# Oxylipins in blood plasma of male C57BL/6N mice fed standard chow for 24 weeks

Male C57BL/6N mice were weaned onto a standard grain-based chow and kept on it for 24 weeks. Plasma was then taken by cardiac puncture. Oxylipins were extracted by solid-phase extraction and quantified by targeted LC-MS/MS. Oxylipins are oxidized derivatives of polyunsaturated fatty acids such as linoleic, alpha-linolenic, arachidonic, eicosapentaenoic and docosahexaenoic acid, formed by lipoxygenases, cytochrome P450 epoxygenases and soluble epoxide hydrolase, or by non-enzymatic oxidation.

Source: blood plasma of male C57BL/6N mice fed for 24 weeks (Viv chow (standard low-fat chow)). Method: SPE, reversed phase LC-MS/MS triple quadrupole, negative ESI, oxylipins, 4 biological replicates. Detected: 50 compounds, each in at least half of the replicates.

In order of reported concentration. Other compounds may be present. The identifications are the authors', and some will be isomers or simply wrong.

| rank | metabolite |
| --- | --- |
| 1 | 9,12,13-TriHOME |
| 2 | 9-OxoODE |
| 3 | 9,10,13-TriHOME |
| 4 | EKODE |
| 5 | 13-HODE |
| 6 | 12-HETE |
| 7 | 9-HODE |
| 8 | 12-HEPE |
| 9 | 12,13-DiHOME |
| 10 | 7(8)-EpDPE |
| 11 | 12(13)-EpOME |
| 12 | 15(16)-EpODE |
| 13 | 9(10)-EpOME |
| 14 | 9,10-DiHOME |
| 15 | 13-HOTrE |
| 16 | 19,20-DiHDPA |
| 17 | 15,16-DiHODE |
| 18 | 15-HEPE |
| 19 | 9-HOTrE |
| 20 | 15-HETE |
| 21 | 19(20)-EpDPE |
| 22 | 5-HEPE |
| 23 | 5-HETE |
| 24 | 8-HETE |
| 25 | 8-HEPE |
| 26 | 11-HETE |
| 27 | 9(10)-EpODE |
| 28 | 15-oxoETE |
| 29 | 9-HETE |
| 30 | 15-HETrE |
| 31 | 17(18)-EpETE |
| 32 | 12(13)-EpODE |
| 33 | 17,18-DiHETE |
| 34 | 11(12)-EpETrE |
| 35 | 9,10-DiHODE |
| 36 | 10(11)-EpDPE |
| 37 | 12,13-DiHODE |
| 38 | 16,17-DiHDPE |
| 39 | 8(9)-EpETrE |
| 40 | 16(17)-EpDPE |
| 41 | 14,15-DiHETrE |
| 42 | 14(15)-EpETrE |
| 43 | 14,15-DiHETE |
| 44 | 11,12-DiHETrE |
| 45 | 13,14-DiHDPE |
| 46 | 10,11-DiHDPE |
| 47 | 8,9-DiHETrE |
| 48 | 11,12-DiHETE |
| 49 | 8,15-DiHETE |
| 50 | 5,15-DiHETE |

Linoleic acid products rank highest, namely the TriHOMEs, 9-oxoODE, EKODE and 13-HODE; several of these can also form by non-enzymatic oxidation during sample handling.